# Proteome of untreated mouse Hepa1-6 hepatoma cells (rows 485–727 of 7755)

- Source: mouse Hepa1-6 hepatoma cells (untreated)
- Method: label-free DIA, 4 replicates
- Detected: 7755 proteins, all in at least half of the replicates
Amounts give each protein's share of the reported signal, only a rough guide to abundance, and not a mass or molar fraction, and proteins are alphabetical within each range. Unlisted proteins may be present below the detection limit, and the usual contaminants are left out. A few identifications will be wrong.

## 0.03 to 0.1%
Acot7 [Q91V12]; Aifm1 [Q9Z0X1]; Aimp1 [P31230]; Arf4 [P61750]; Arpc2 [Q9CVB6]; Atp5me [Q06185]; Atp5mf [P56135]; Blvrb [Q923D2]; Capzb [P47757]; Cmbl [Q8R1G2]; Cpne1 [Q8C166]; Dars1 [Q922B2]; Ddx21 [Q9JIK5]; Dido1 [Q8C9B9]; Fau [P62862]; Fdps [Q920E5]; Fh [P97807]; Glo1 [Q9CPU0]; Gnas [Q6R0H7]; Got1 [P05201].
Gpd2 [Q64521]; Gstm1 [P10649]; H1-0 [P10922]; Hsd17b12 [O70503]; Ifitm3 [Q9CQW9]; Inppl1 [Q6P549]; Klhl9 [Q6ZPT1]; Lgals9 [O08573]; Mapre1 [Q61166]; Myl3/Myl1 [P09542]; Pls3 [Q99K51]; Ppp2cb [P62715]; Psmb6 [Q60692]; Psmc4 [P54775]; Psmd12 [Q9D8W5]; Psmd13 [Q9WVJ2]; Psmd2 [Q8VDM4]; Ruvbl1 [P60122]; Sdcbp [O08992]; Smg5 [Q6ZPY2].
Snrpd1 [P62315]; Snu13 [Q9D0T1]; Srsf1 [Q6PDM2]; Srsf7 [Q8BL97]; Stap2 [Q8R0L1]; Syncrip [Q7TMK9]; Trim28 [Q62318]; Twf1 [Q91YR1]; Ube2i [P63280]; Ube2n [P61089]; Ube2v2 [Q9D2M8]; Usp14 [Q9JMA1]; Vars1 [Q9Z1Q9].

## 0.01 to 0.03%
Aacs [Q9D2R0]; Aco1 [P28271]; Acot9 [Q9R0X4]; Acsl1 [P41216]; Actn1 [Q7TPR4]; Acyp1 [P56376]; Adsl [P54822]; Akr1e2 [Q9DCT1]; Aldh7a1 [Q9DBF1]; Aldh9a1 [Q9JLJ2].
Anxa7 [Q07076]; Arhgef1 [Q61210]; Arpc1b [Q9WV32]; Arpc5 [Q9CPW4]; Atp13a3 [Q5XF89]; Atp1a1 [Q8VDN2]; Atp5pf [P97450]; Atxn10 [P28658]; Calu [O35887]; Cand1 [Q6ZQ38].
Caprin1 [Q60865]; Cars1 [Q9ER72]; Casp3 [P70677]; Cd2ap [Q9JLQ0]; Cdc37 [Q61081]; Chaf1b [Q9D0N7]; Cnn3 [Q9DAW9]; Cnpy2 [Q9QXT0]; Coro1c [Q9WUM4]; Cox6a1 [P43024].
Cpd [O89001]; Cpne3 [Q8BT60]; Cttn [Q60598]; Cyb5r3 [Q9DCN2]; Dcn [P28654]; Ddost [O54734]; Ddt [O35215]; Dhx30 [Q99PU8]; Dhx9 [O70133]; Dnaja1 [P63037].
Dnmt1 [P13864]; Dst [Q91ZU6]; Eea1 [Q8BL66]; Eif1a [Q60872]; Eif2s1 [Q6ZWX6]; Eif2s2 [Q99L45]; Eif3d [O70194]; Eif3f [Q9DCH4]; Eif3g [Q9Z1D1]; Eif5b [Q05D44].
Eloc [P83940]; Eprs1 [Q8CGC7]; Etf1 [Q8BWY3]; Flot2 [Q60634]; Fn1 [P11276]; Ganab [Q8BHN3]; Gapvd1 [Q6PAR5]; Gcn1 [E9PVA8]; Golga3 [P55937]; Gpnmb [Q99P91].
Grhpr [Q91Z53]; H2-D1 [P01899]; Hars1 [Q61035]; Hdlbp [Q8VDJ3]; Hk1 [P17710]; Hm13 [Q9D8V0]; Hmgb2 [P30681]; Hnrnpul1 [Q8VDM6]; Hsd17b4 [P51660]; Idh2 [P54071].
Idh3a [Q9D6R2]; Ikbkb [O88351]; Impdh2 [P24547]; Ipo9 [Q91YE6]; Irf2bp1 [Q8R3Y8]; Kars1 [Q99MN1]; Khsrp [Q3U0V1]; Kif5b [Q61768]; Kpna2 [P52293]; Krt20 [Q9D312].
Lama5 [Q61001]; Lamp1 [P11438]; Lig1 [P37913]; Lmnb1 [P14733]; Lsm8 [Q6ZWM4]; Mad1l1 [Q9WTX8]; Magi1 [Q6RHR9]; Magi3 [Q9EQJ9]; Magoh [P61327]; Map4 [P27546].
Mcm3 [P25206]; Mcm7 [Q61881]; Med28 [Q920D3]; Metap2 [O08663]; Mogs [Q80UM7]; Mrpl12 [Q9DB15]; Mrpl37 [Q921S7]; Mrps16 [Q9CPX7]; Nat2 [P50295]; Nedd8 [P29595].
Nkd1 [Q99MH6]; Noc2l [Q9WV70]; Nop56 [Q9D6Z1]; Nsfl1c [Q9CZ44]; Nudcd1 [Q6PIP5]; Nup54 [Q8BTS4]; Otub1 [Q7TQI3]; Pacsin2 [Q9WVE8]; Paics [Q9DCL9]; Park7 [Q99LX0].
Parp1 [P11103]; Pdhb [Q9D051]; Pdia4 [P08003]; Pex12 [Q8VC48]; Pfas [Q5SUR0]; Pitrm1 [Q8K411]; Plscr3 [Q9JIZ9]; Polr2d [Q9D7M8]; Ppid [Q9CR16]; Ppp1ca [P62137].
Ppp3ca [P63328]; Prmt1 [Q9JIF0]; Psma2 [P49722]; Psma3 [O70435]; Psmb2 [Q9R1P3]; Psmc1 [P62192]; Psmc3 [O88685]; Psmc5 [P62196]; Psmc6 [P62334]; Psmd1 [Q3TXS7].
Psmd6 [Q99JI4]; Ptgr1 [Q91YR9]; Pum1 [Q80U78]; Rab5a [Q9CQD1]; Rad23b [P54728]; Rap1b [Q99JI6]; Rhoa [Q9QUI0]; Rif1 [Q6PR54]; Rnh1 [Q91VI7]; Rpa1 [Q8VEE4].
Rpl36a [P83882]; Rpn2 [Q9DBG6]; Rps17 [P63276]; Rps6ka3 [P18654]; Rtn4 [Q99P72]; S100a13 [P97352]; Sar1b [Q9CQC9]; Sec22b [O08547]; Sec23ip [Q6NZC7]; Septin2 [P42208].
Serpinb1a [Q9D154]; Sf3b3 [Q921M3]; Slc38a2 [Q8CFE6]; Slc3a2 [P10852]; Smchd1 [Q6P5D8]; Snd1 [Q78PY7]; Snrpb [P27048]; Snx18 [Q91ZR2]; Snx5 [Q9D8U8]; Sorbs2 [Q3UTJ2].
Sptan1 [P16546]; Sqle [P52019]; Ssb [P32067]; Stk10 [O55098]; Sub1 [P11031]; Suclg1 [Q9WUM5]; Tardbp [Q921F2]; Tax1bp3 [Q9DBG9]; Tcof1 [O08784]; Tfrc [Q62351].
Tgm2 [P21981]; Timm8a1 [Q9WVA2]; Tjp1 [P39447]; Tmed10 [Q9D1D4]; Tmem176b [Q9R1Q6]; Tmem252 [Q8C353]; Top2a [Q01320]; Tpm1 [P58771]; Tsn [Q62348]; Ttc39b [Q8BYY4].
Txndc17 [Q9CQM5]; Txnrd1 [Q9JMH6]; U2af2 [P26369]; Ubap2 [Q91VX2]; Umps [P13439]; Uqcrc2 [Q9DB77]; Vim [P20152]; Vps26b [Q8C0E2]; Wdr1 [O88342]; Zfr [O88532].